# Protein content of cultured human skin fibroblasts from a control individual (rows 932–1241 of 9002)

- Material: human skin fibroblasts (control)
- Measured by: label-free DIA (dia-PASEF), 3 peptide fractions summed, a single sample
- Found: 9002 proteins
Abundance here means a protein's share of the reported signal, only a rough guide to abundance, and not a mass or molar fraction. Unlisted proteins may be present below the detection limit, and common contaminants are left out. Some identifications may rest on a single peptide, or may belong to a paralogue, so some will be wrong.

Methyl-CpG-binding domain protein 2 (MBD2) [Q9UBB5]: 120 ppm; Src substrate cortactin (CTTN) [Q14247]: 120 ppm; SH3 and PX domain-containing protein 2B (SH3PXD2B) [A1X283]: 120 ppm; Ubiquitin-conjugating enzyme E2 L3 (UBE2L3) [P68036]: 120 ppm; Vitamin K epoxide reductase complex subunit 1 (VKORC1) [Q9BQB6]: 120 ppm; Transmembrane protein 230 (TMEM230) [Q96A57]: 120 ppm; Dynactin subunit 4 (DCTN4) [Q9UJW0]: 120 ppm; Ubiquitin-like protein 5 (UBL5) [Q9BZL1]: 120 ppm; Serine/arginine-rich splicing factor 5 (SRSF5) [Q13243]: 120 ppm; Non-selective voltage-gated ion channel VDAC2 (VDAC2) [P45880]: 120 ppm; C-type mannose receptor 2 (MRC2) [Q9UBG0]: 120 ppm; Insulin-like growth factor 2 mRNA-binding protein 2 (IGF2BP2) [Q9Y6M1]: 120 ppm; Protein transport protein Sec31A (SEC31A) [D6REX3]: 120 ppm; Quinone oxidoreductase (CRYZ) [Q08257]: 120 ppm; 26S proteasome non-ATPase regulatory subunit 4 (PSMD4) [Q5VWC4]: 120 ppm; Protein diaphanous homolog 1 (DIAPH1) [O60610]: 120 ppm; Proteasome subunit beta type-6 (PSMB6) [P28072]: 120 ppm; Prolyl 3-hydroxylase 1 (P3H1) [Q32P28]: 120 ppm; Mitochondrial dicarboxylate carrier (B4DLN1): 120 ppm; Protein LSM12 (LSM12) [Q3MHD2]: 120 ppm; Parathymosin (PTMS) [P20962]: 120 ppm; OCIA domain-containing protein 1 (OCIAD1) [Q9NX40]: 120 ppm.
Small nuclear ribonucleoprotein F (SNRPF) [P62306]: 120 ppm; VWFA and cache domain-containing protein 1 (CACHD1) [Q5VU97]: 120 ppm; Methionine aminopeptidase 1 (METAP1) [P53582]: 120 ppm; Peptidyl-prolyl cis-trans isomerase FKBP7 (FKBP7) [Q9Y680]: 120 ppm; ATP synthase peripheral stalk subunit F6, mitochondrial (ATP5PF) [P18859]: 120 ppm; Sperm-associated antigen 7 (SPAG7) [O75391]: 120 ppm; Signal recognition particle receptor subunit beta (SRPRB) [Q9Y5M8]: 120 ppm; Eukaryotic translation initiation factor 4 gamma 3 (EIF4G3) [A0A8I5KT99]: 110 ppm; DnaJ homolog subfamily C member 3 (DNAJC3) [Q13217]: 110 ppm; Large ribosomal subunit protein uL2 (RPL8) [P62917]: 110 ppm; E3 ubiquitin-protein ligase RNF113A (RNF113A) [O15541]: 110 ppm; Death-associated protein kinase 3 (DAPK3) [O43293]: 110 ppm; PDZ and LIM domain protein 5 (PDLIM5) [Q96HC4]: 110 ppm; Deaminated glutathione amidase (NIT1) [Q86X76]: 110 ppm; Tripeptidyl-peptidase 1 (TPP1) [O14773]: 110 ppm; Small ubiquitin-related modifier 1 (SUMO1) [P63165]: 110 ppm; LIM and senescent cell antigen-like-containing domain protein 1 (LIMS1) [P48059]: 110 ppm; Polymerase delta-interacting protein 2 (POLDIP2) [Q9Y2S7]: 110 ppm; V-type proton ATPase subunit H (ATP6V1H) [Q9UI12]: 110 ppm; Podocalyxin (PODXL) [O00592]: 110 ppm; Glypican-6 (GPC6) [Q9Y625]: 110 ppm; PDZ and LIM domain protein 4 (PDLIM4) [P50479]: 110 ppm.
Microtubule-associated protein RP/EB family member 3 (MAPRE3) [Q9UPY8]: 110 ppm; Formin-2 (FMN2) [Q9NZ56]: 110 ppm; Fermitin family homolog 2 (FERMT2) [Q96AC1]: 110 ppm; Actin-related protein 2/3 complex subunit 4 (ARPC4) [P59998]: 110 ppm; Small ribosomal subunit protein eS10 (RPS10) [P46783]: 110 ppm; Neurabin-2 (PPP1R9B) [Q96SB3]: 110 ppm; Large ribosomal subunit protein mL43 (MRPL43) [Q8N983]: 110 ppm; A-kinase anchor protein 12 (AKAP12) [Q02952]: 110 ppm; Coatomer subunit gamma-1 (COPG1) [Q9Y678]: 110 ppm; Protein S100-A10 (S100A10) [P60903]: 110 ppm; Transmembrane protein 120A (TMEM120A) [Q9BXJ8]: 110 ppm; Neudesin (NENF) [Q9UMX5]: 110 ppm; Glomulin (GLMN) [Q92990]: 110 ppm; N-acetylgalactosamine-6-sulfatase (GALNS) [P34059]: 110 ppm; Immunoglobulin-binding protein 1 (IGBP1) [P78318]: 110 ppm; Phosphatidylinositol-binding clathrin assembly protein (PICALM) [Q13492]: 110 ppm; RNA-binding protein 12 (RBM12) [Q9NTZ6]: 110 ppm; DnaJ homolog subfamily C member 14 (H0YHG0): 110 ppm; Fumarate hydratase, mitochondrial (FH) [P07954]: 110 ppm; Golgin subfamily A member 3 (GOLGA3) [Q08378]: 110 ppm; Coiled-coil domain-containing protein 43 (CCDC43) [Q96MW1]: 110 ppm; Atlastin GTPase 3 (ATL3) [F5H6I7]: 110 ppm.
Serine/threonine-protein kinase Nek9 (NEK9) [Q8TD19]: 110 ppm; Enoyl-CoA hydratase, mitochondrial (ECHS1) [P30084]: 110 ppm; Iron-sulfur cluster assembly 2 homolog, mitochondrial (ISCA2) [Q86U28]: 110 ppm; Hydroxysteroid dehydrogenase-like protein 2 (HSDL2) [Q6YN16]: 110 ppm; Pre-mRNA-processing factor 19 (PRPF19) [Q9UMS4]: 110 ppm; Beta-galactosidase (GLB1) [P16278]: 110 ppm; Plastin-3 (PLS3) [P13797]: 110 ppm; Calpain-2 catalytic subunit (CAPN2) [P17655]: 110 ppm; 26S proteasome regulatory subunit 4 (PSMC1) [P62191]: 110 ppm; Glycogen phosphorylase, brain form (PYGB) [P11216]: 100 ppm; Phosphatidylinositol transfer protein alpha isoform (PITPNA) [Q00169]: 100 ppm; Coiled-coil domain-containing protein 12 (CCDC12) [Q8WUD4]: 100 ppm; Fibulin-2 (FBLN2) [P98095]: 100 ppm; PRA1 family protein 2 (PRAF2) [O60831]: 100 ppm; Carboxypeptidase Q (CPQ) [Q9Y646]: 100 ppm; Histone H3.1 (H3C1/H3C15) [P68431]: 100 ppm; Interleukin enhancer-binding factor 2 (ILF2) [Q12905]: 100 ppm; CCN family member 2 (CCN2) [P29279]: 100 ppm; WD40 repeat-containing protein SMU1 (SMU1) [Q2TAY7]: 100 ppm; Large ribosomal subunit protein uL10 (RPLP0) [P05388]: 100 ppm; Bifunctional phosphoribosylaminoimidazole carboxylase/phosphoribosylaminoimidazole succinocarboxamide synthetase (PAICS) [P22234]: 100 ppm; Glucose-6-phosphate isomerase (GPI) [P06744]: 100 ppm.
Ubiquitin-conjugating enzyme E2 N (UBE2N) [P61088]: 100 ppm; Cdc42 effector protein 4 (CDC42EP4) [Q9H3Q1]: 100 ppm; Signal peptidase complex subunit 2 (SPCS2) [E9PI68]: 100 ppm; Survival of motor neuron-related-splicing factor 30 (SMNDC1) [O75940]: 100 ppm; Methionine aminopeptidase 2 (METAP2) [F8VQZ7]: 100 ppm; COMM domain-containing protein 9 (COMMD9) [Q9P000]: 100 ppm; Cytochrome b-c1 complex subunit 6, mitochondrial (UQCRH) [P07919]: 100 ppm; Coatomer subunit delta (ARCN1) [P48444]: 100 ppm; Transmembrane glycoprotein NMB (GPNMB) [Q14956]: 100 ppm; Ubiquitin recognition factor in ER-associated degradation protein 1 (UFD1) [Q92890]: 100 ppm; Cullin-4B (CUL4B) [Q13620]: 100 ppm; Trafficking protein particle complex subunit 3 (TRAPPC3) [O43617]: 100 ppm; Nucleotidyltransferase MB21D2 (MB21D2) [Q8IYB1]: 100 ppm; Tropomodulin-3 (TMOD3) [Q9NYL9]: 100 ppm; Probable glutathione peroxidase 8 (GPX8) [Q8TED1]: 100 ppm; Inactive C-alpha-formylglycine-generating enzyme 2 (SUMF2) [Q8NBJ7]: 100 ppm; RNA-binding protein 39 (RBM39) [Q14498]: 100 ppm; Histone H1.0 (H1-0) [P07305]: 100 ppm; Torsin-1A-interacting protein 1 (TOR1AIP1) [Q5JTV8]: 100 ppm; Ubiquitin-ribosomal protein eS31 fusion protein (RPS27A) [P62979]: 99 ppm; Small ribosomal subunit protein eS10 (RPS10-NUDT3) [A0A1W2PQS6]: 99 ppm; Cellular retinoic acid-binding protein 2 (CRABP2) [P29373]: 99 ppm.
Mevalonate kinase (MVK) [Q03426]: 99 ppm; RNA-binding protein 14 (RBM14) [Q96PK6]: 99 ppm; Porimin (TMEM123) [Q8N131]: 99 ppm; Vasodilator-stimulated phosphoprotein (VASP) [P50552]: 98 ppm; Transferrin receptor protein 1 (TFRC) [P02786]: 98 ppm; Ubiquitin-like FUBI-ribosomal protein eS30 fusion protein (FAU) [P62861]: 98 ppm; Small nuclear ribonucleoprotein Sm D3 (SNRPD3) [P62318]: 98 ppm; 26S proteasome non-ATPase regulatory subunit 13 (PSMD13) [Q9UNM6]: 98 ppm; Syntaxin-binding protein 1 (STXBP1) [P61764]: 98 ppm; 45 kDa calcium-binding protein (SDF4) [Q9BRK5]: 98 ppm; Small ribosomal subunit protein eS7 (RPS7) [P62081]: 98 ppm; N-alpha-acetyltransferase 10 (NAA10) [P41227]: 98 ppm; Apoptosis regulator BAX (BAX) [Q07812]: 98 ppm; Leucine zipper transcription factor-like protein 1 (LZTFL1) [Q9NQ48]: 97 ppm; ADP-ribosylhydrolase ARH3 (ADPRS) [Q9NX46]: 97 ppm; Sorting nexin-2 (SNX2) [O60749]: 97 ppm; Serine/arginine repetitive matrix protein 2 (SRRM2) [Q9UQ35]: 97 ppm; Brain acid soluble protein 1 (BASP1) [P80723]: 96 ppm; Protein flightless-1 homolog (FLII) [Q13045]: 96 ppm; High mobility group protein HMG-I/HMG-Y (HMGA1) [P17096]: 96 ppm; DBIRD complex subunit ZNF326 (ZNF326) [Q5BKZ1]: 96 ppm; Signal recognition particle subunit SRP72 (SRP72) [O76094]: 96 ppm.
Argininosuccinate synthase (ASS1) [P00966]: 95 ppm; Cytochrome b-c1 complex subunit Rieske, mitochondrial (UQCRFS1) [P47985]: 95 ppm; Glutathione reductase, mitochondrial (GSR) [P00390]: 95 ppm; Cartilage-associated protein (CRTAP) [O75718]: 95 ppm; Sterol carrier protein 2 (SCP2) [P22307]: 95 ppm; Ubiquitin-like protein 4A (UBL4A) [P11441]: 94 ppm; Malignant T-cell-amplified sequence 1 (MCTS1) [Q9ULC4]: 94 ppm; Reactive oxygen species modulator 1 (ROMO1) [P60602]: 94 ppm; Matrix-remodeling-associated protein 7 (MXRA7) [P84157]: 94 ppm; Cell division control protein 42 homolog (CDC42) [P60953]: 94 ppm; ATP-dependent RNA helicase DDX1 (DDX1) [Q92499]: 94 ppm; 26S proteasome non-ATPase regulatory subunit 1 (PSMD1) [Q99460]: 93 ppm; Importin subunit beta-1 (KPNB1) [Q14974]: 93 ppm; Overexpressed in colon carcinoma 1 protein (OCC1) [Q8TAD7]: 93 ppm; Glyoxylate reductase/hydroxypyruvate reductase (GRHPR) [Q9UBQ7]: 93 ppm; Proteolipid protein 2 (PLP2) [Q04941]: 93 ppm; ubiquitinyl hydrolase 1 (USP9X) [A0A994J4R6]: 93 ppm; Heterogeneous nuclear ribonucleoprotein U-like protein 1 (HNRNPUL1) [Q9BUJ2]: 93 ppm; Myeloid-derived growth factor (MYDGF) [Q969H8]: 93 ppm; Cilia- and flagella-associated protein 410 (CFAP410) [O43822]: 92 ppm; Disabled homolog 2 (DAB2) [P98082]: 92 ppm; Nucleolar protein 56 (NOP56) [O00567]: 92 ppm.
Cytochrome c oxidase subunit 7A2, mitochondrial (COX7A2) [P14406]: 92 ppm; TSC22 domain family protein 4 (TSC22D4) [Q9Y3Q8]: 92 ppm; Inosine-5'-monophosphate dehydrogenase (IMPDH) [A0A994J749]: 92 ppm; Protein SEC13 homolog (SEC13) [P55735]: 91 ppm; Splicing factor U2AF 35 kDa subunit (U2AF1) [Q01081]: 91 ppm; 14-3-3 protein eta (YWHAH) [Q04917]: 91 ppm; Paralemmin-1 (PALM) [O75781]: 91 ppm; Ribosome biogenesis protein BRX1 homolog (BRIX1) [Q8TDN6]: 91 ppm; Eukaryotic translation initiation factor 5 (EIF5) [P55010]: 91 ppm; Ataxin-10 (ATXN10) [Q9UBB4]: 91 ppm; Tensin-1 (TNS1) [Q9HBL0]: 91 ppm; Jupiter microtubule associated homolog 1 (JPT1) [Q9UK76]: 91 ppm; Cleavage stimulation factor subunit 2 (CSTF2) [P33240]: 91 ppm; Spermidine synthase (SRM) [P19623]: 91 ppm; Serine/arginine-rich splicing factor 1 (SRSF1) [Q07955]: 90 ppm; Guanine nucleotide-binding protein subunit alpha-11 (GNA11) [P29992]: 90 ppm; Actin-binding protein WASF2 (WASF2) [Q9Y6W5]: 90 ppm; Tubulin-specific chaperone C (TBCC) [Q15814]: 90 ppm; Actin-related protein 2/3 complex subunit 5-like protein (ARPC5L) [Q9BPX5]: 90 ppm; Transmembrane emp24 domain-containing protein 4 (TMED4) [Q7Z7H5]: 90 ppm; Guanine nucleotide-binding protein-like 3 (GNL3) [Q9BVP2]: 90 ppm; RCC1-like G exchanging factor-like protein (RCC1L) [Q96I51]: 90 ppm.
Voltage-gated monoatomic cation channel TMEM109 (TMEM109) [Q9BVC6]: 90 ppm; UBX domain-containing protein 4 (UBXN4) [Q92575]: 90 ppm; Ras-related protein Rab-35 (RAB35) [Q15286]: 90 ppm; Sec1 family domain-containing protein 1 (SCFD1) [Q8WVM8]: 90 ppm; Ragulator complex protein LAMTOR1 (LAMTOR1) [Q6IAA8]: 89 ppm; Serine/threonine-protein kinase OSR1 (OXSR1) [O95747]: 89 ppm; Transmembrane protein 201 (TMEM201) [Q5SNT2]: 89 ppm; V-type proton ATPase subunit C 1 (ATP6V1C1) [P21283]: 89 ppm; Large ribosomal subunit protein mL41 (MRPL41) [Q8IXM3]: 89 ppm; Golgi-associated plant pathogenesis-related protein 1 (GLIPR2) [Q9H4G4]: 89 ppm; Cdc42 effector protein 1 (CDC42EP1) [Q00587]: 88 ppm; MAP7 domain-containing protein 1 (MAP7D1) [Q3KQU3]: 88 ppm; Na(+)/H(+) exchange regulatory cofactor NHE-RF2 (NHERF2) [Q15599]: 88 ppm; ATP-dependent RNA helicase DDX18 (DDX18) [Q9NVP1]: 88 ppm; TSC22 domain family protein 1 (TSC22D1) [Q15714]: 88 ppm; Transcription factor Jun (JUN) [P05412]: 88 ppm; E3 ubiquitin-protein ligase RBX1 (RBX1) [P62877]: 88 ppm; Lysosomal alpha-glucosidase (GAA) [P10253]: 87 ppm; Solute carrier family 25 member 3 (SLC25A3) [Q00325]: 87 ppm; D-aminoacyl-tRNA deacylase 1 (DTD1) [Q8TEA8]: 87 ppm; Calpain small subunit 1 (CAPNS1) [A0A0C4DGQ5]: 87 ppm; LRP chaperone MESD (MESD) [Q14696]: 87 ppm.
Protein Hook homolog 3 (HOOK3) [Q86VS8]: 87 ppm; 4-trimethylaminobutyraldehyde dehydrogenase (ALDH9A1) [P49189]: 87 ppm; Core histone macro-H2A.2 (MACROH2A2) [Q9P0M6]: 87 ppm; Eukaryotic translation initiation factor 3 subunit C (EIF3C) [Q99613]: 87 ppm; Na(+)/H(+) exchange regulatory cofactor NHE-RF1 (NHERF1) [O14745]: 87 ppm; Insulin-like growth factor 2 mRNA-binding protein 3 (IGF2BP3) [O00425]: 86 ppm; Neutral amino acid transporter B(0) (SLC1A5) [Q15758]: 86 ppm; COX assembly mitochondrial protein 2 homolog (CMC2) [Q9NRP2]: 86 ppm; Hypoxanthine-guanine phosphoribosyltransferase (HPRT1) [P00492]: 86 ppm; Inorganic pyrophosphatase 2, mitochondrial (PPA2) [Q9H2U2]: 86 ppm; Copine-1 (CPNE1) [Q99829]: 86 ppm; Ankyrin repeat domain-containing protein 11 (ANKRD11) [Q6UB99]: 86 ppm; U1 small nuclear ribonucleoprotein A (SNRPA) [P09012]: 86 ppm; Apolipoprotein E (APOE) [P02649]: 86 ppm; Anamorsin (CIAPIN1) [Q6FI81]: 86 ppm; DnaJ homolog subfamily B member 4 (DNAJB4) [Q9UDY4]: 86 ppm; Phosphopentomutase (PGM2) [Q96G03]: 86 ppm; Catechol O-methyltransferase (COMT) [P21964]: 85 ppm; Small nuclear ribonucleoprotein-associated proteins B and B' (SNRPB/SNRPN) [P14678]: 85 ppm; Alpha-soluble NSF attachment protein (NAPA) [P54920]: 85 ppm; CD166 antigen (ALCAM) [Q13740]: 85 ppm; Isocitrate dehydrogenase [NAD] subunit alpha, mitochondrial (IDH3A) [P50213]: 85 ppm.
Methionine-R-sulfoxide reductase B2, mitochondrial (MSRB2) [Q9Y3D2]: 85 ppm; Low-density lipoprotein receptor (LDLR) [P01130]: 85 ppm; S-phase kinase-associated protein 1 (E5RI56): 85 ppm; ADP-ribosyl cyclase/cyclic ADP-ribose hydrolase 2 (BST1) [Q10588]: 85 ppm; Axin interactor, dorsalization-associated protein (AIDA) [Q96BJ3]: 84 ppm; Rab3 GTPase-activating protein catalytic subunit (RAB3GAP1) [Q15042]: 84 ppm; Serine/arginine-rich splicing factor 11 (SRSF11) [Q05519]: 84 ppm; Prostaglandin E synthase 3 (PTGES3) [Q15185]: 84 ppm; N-terminal Xaa-Pro-Lys N-methyltransferase 1 (NTMT1) [Q9BV86]: 84 ppm; Fatty acid-binding protein 5 (FABP5) [Q01469]: 84 ppm; Protein arginine N-methyltransferase 5 (PRMT5) [O14744]: 84 ppm; Thioredoxin domain-containing protein 12 (TXNDC12) [O95881]: 84 ppm; Protein canopy homolog 4 (CNPY4) [Q8N129]: 84 ppm; Ribosomal protein S6 kinase alpha-3 (RPS6KA3) [P51812]: 84 ppm; Tight junction protein 2 (TJP2) [Q9UDY2]: 84 ppm; Vacuolar protein sorting-associated protein 37B (VPS37B) [Q9H9H4]: 84 ppm; Ras GTPase-activating protein-binding protein 1 (G3BP1) [Q13283]: 83 ppm; Eukaryotic translation initiation factor 3 subunit A (EIF3A) [Q14152]: 83 ppm; WD repeat domain phosphoinositide-interacting protein 4 (WDR45) [Q9Y484]: 83 ppm; CD2 antigen cytoplasmic tail-binding protein 2 (CD2BP2) [O95400]: 83 ppm; Aconitate hydratase, mitochondrial (ACO2) [Q99798]: 83 ppm; Actin nucleation-promoting factor WASL (WASL) [O00401]: 83 ppm.
Cytoplasmic dynein 1 intermediate chain 2 (DYNC1I2) [Q13409]: 83 ppm; Peptidyl-prolyl cis-trans isomerase C (PPIC) [P45877]: 83 ppm; Mammalian ependymin-related protein 1 (EPDR1) [Q9UM22]: 83 ppm; Solute carrier family 35 member F6 (SLC35F6) [Q8N357]: 82 ppm; Proteasome subunit beta type-1 (PSMB1) [P20618]: 82 ppm; CAAX prenyl protease 1 homolog (ZMPSTE24) [O75844]: 82 ppm; Tubulin gamma-1 chain (TUBG1) [P23258]: 82 ppm; E3 ubiquitin-protein ligase CHIP (STUB1) [Q9UNE7]: 82 ppm; SH3 domain-containing kinase-binding protein 1 (SH3KBP1) [Q96B97]: 82 ppm; Plasminogen activator inhibitor 2 (SERPINB2) [P05120]: 82 ppm; Glycylpeptide N-tetradecanoyltransferase 1 (NMT1) [P30419]: 82 ppm; Eukaryotic translation initiation factor 2 subunit 1 (EIF2S1) [P05198]: 82 ppm; Malectin (MLEC) [Q14165]: 82 ppm; Gigaxonin (GAN) [Q9H2C0]: 82 ppm; Pleckstrin homology domain-containing family O member 2 (PLEKHO2) [Q8TD55]: 82 ppm; Large neutral amino acids transporter small subunit 1 (SLC7A5) [Q01650]: 82 ppm; Intraflagellar transport protein 27 homolog (IFT27) [Q9BW83]: 82 ppm; Zinc finger CCHC domain-containing protein 8 (ZCCHC8) [Q6NZY4]: 82 ppm; Myosin phosphatase Rho-interacting protein (MPRIP) [Q6WCQ1]: 82 ppm; Protein FAM3C (FAM3C) [Q92520]: 81 ppm; Tubulin-specific chaperone E (TBCE) [Q15813]: 81 ppm; Histone H1.1 (H1-1) [Q02539]: 81 ppm.
GTP-binding protein 4 (GTPBP4) [Q9BZE4]: 81 ppm; ATP synthase peripheral stalk subunit b, mitochondrial (ATP5PB) [P24539]: 81 ppm; FGFR1 oncogene partner 2 (FGFR1OP2) [Q9NVK5]: 81 ppm; Prohibitin-2 (PHB2) [Q99623]: 81 ppm; Eukaryotic translation initiation factor 1 (EIF1) [P41567]: 81 ppm; Monocarboxylate transporter 4 (SLC16A3) [O15427]: 80 ppm; Sequestosome-1 (SQSTM1) [Q13501]: 80 ppm; Lumican (LUM) [P51884]: 80 ppm; Negative elongation factor A (NELFA) [Q9H3P2]: 80 ppm; Vacuolar protein sorting-associated protein 16 homolog (VPS16) [Q9H269]: 80 ppm; Adenylosuccinate synthetase isozyme 2 (ADSS2) [P30520]: 80 ppm; SLC35A4 upstream open reading frame protein (SLC35A4) [L0R6Q1]: 79 ppm; Ubiquitin carboxyl-terminal hydrolase 14 (USP14) [P54578]: 79 ppm; Mitochondrial proton/calcium exchanger protein (LETM1) [O95202]: 79 ppm; Sorting nexin-18 (SNX18) [Q96RF0]: 79 ppm; Putative phospholipase B-like 2 (PLBD2) [Q8NHP8]: 79 ppm; Protein enabled homolog (ENAH) [Q8N8S7]: 79 ppm; Stomatin-like protein 2, mitochondrial (STOML2) [Q9UJZ1]: 79 ppm; Leucine-rich repeat flightless-interacting protein 1 (LRRFIP1) [Q32MZ4]: 79 ppm; Clathrin interactor 1 (CLINT1) [Q14677]: 79 ppm; Heme-binding protein 1 (HEBP1) [Q9NRV9]: 79 ppm; Exosome complex component RRP41 (EXOSC4) [Q9NPD3]: 79 ppm.
Non-selective voltage-gated ion channel VDAC1 (VDAC1) [P21796]: 79 ppm; 6-phosphogluconolactonase (PGLS) [O95336]: 78 ppm; Protein yippee-like 5 (YPEL5) [P62699]: 78 ppm; Acidic leucine-rich nuclear phosphoprotein 32 family member A (ANP32A) [P39687]: 78 ppm; GTPase HRas (HRAS) [P01112]: 78 ppm; Adenylate kinase isoenzyme 5 (AK5) [Q9Y6K8]: 78 ppm; Interferon-inducible double-stranded RNA-dependent protein kinase activator A (PRKRA) [O75569]: 78 ppm; Transcription factor BTF3 (BTF3) [P20290]: 78 ppm; UDP-N-acetylhexosamine pyrophosphorylase-like protein 1 (UAP1L1) [Q3KQV9]: 78 ppm; Translocator protein (TSPO) [P30536]: 78 ppm; cyclin-dependent kinase (CDK11B) [A0A0D9SEI3]: 77 ppm; Histone chaperone ASF1B (ASF1B/ASF1A) [Q9NVP2]: 77 ppm; Mapk-regulated corepressor-interacting protein 1 (MCRIP1) [C9JLW8]: 77 ppm; Exosome complex component CSL4 (EXOSC1) [Q9Y3B2]: 77 ppm; C-Jun-amino-terminal kinase-interacting protein 4 (SPAG9) [O60271]: 77 ppm; Eukaryotic translation initiation factor 6 (EIF6) [P56537]: 77 ppm; Multiple inositol polyphosphate phosphatase 1 (MINPP1) [Q9UNW1]: 76 ppm; NADH dehydrogenase [ubiquinone] 1 beta subcomplex subunit 11, mitochondrial (NDUFB11) [Q9NX14]: 76 ppm; Nucleolar complex protein 4 homolog (NOC4L) [Q9BVI4]: 76 ppm; Large ribosomal subunit protein mL46 (MRPL46) [Q9H2W6]: 76 ppm; Osteoclast-stimulating factor 1 (OSTF1) [Q92882]: 76 ppm; Small ribosomal subunit protein bS1m (MRPS28) [Q9Y2Q9]: 76 ppm.
Cytochrome c oxidase subunit 4 isoform 1, mitochondrial (COX4I1) [P13073]: 76 ppm; 26S proteasome regulatory subunit 8 (PSMC5) [P62195]: 76 ppm.